At4g12230 Maspardin in Arabidopsis thaliana [AT4G12230]

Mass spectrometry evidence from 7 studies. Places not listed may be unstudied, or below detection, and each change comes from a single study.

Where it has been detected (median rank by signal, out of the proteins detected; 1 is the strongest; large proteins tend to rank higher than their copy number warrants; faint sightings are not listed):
- root  no. 2400 of 7800 (2 studies, 1900 to 3000)
- seed  no. 2600 of 7800 (1 study)
- seedling  no. 3800 of 5800 (1 study)
- whole plant  no. 5900 of 10000 (1 study)

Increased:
- nitrogen starvation vs control with nitrogen, in atg5 knockout — Arabidopsis thaliana plants — 1.5-fold (n=4)

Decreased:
- imbibed (48 h) vs freshly harvested seeds, polysomal fraction — seeds of Arabidopsis thaliana accession Col-0 — 3.9-fold (n=3)
- carbon starvation vs control with carbon, in atg7 knockout — Arabidopsis thaliana plants — 2.3-fold (n=4)
- carbon starvation vs control with carbon, in atg8 nine-gene mutant — Arabidopsis thaliana plants — 1.6-fold (n=4)